Chlorocebus sabaeus UTP15 (UTP15 small subunit processome component)

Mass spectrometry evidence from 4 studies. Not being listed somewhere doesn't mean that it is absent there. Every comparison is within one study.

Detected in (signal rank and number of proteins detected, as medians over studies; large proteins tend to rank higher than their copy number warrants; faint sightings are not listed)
- COS-7 cells [#2000 of 7900 (1 study)]
- Vero E6 cells [#1700 of 5100 (2 studies, 1400 to 1900)]
- Vero E6 cells (Chlorocebus sabaeus with Severe acute respiratory syndrome coronavirus 2) [#1800 of 4400 (3 studies, 1100 to 2200)]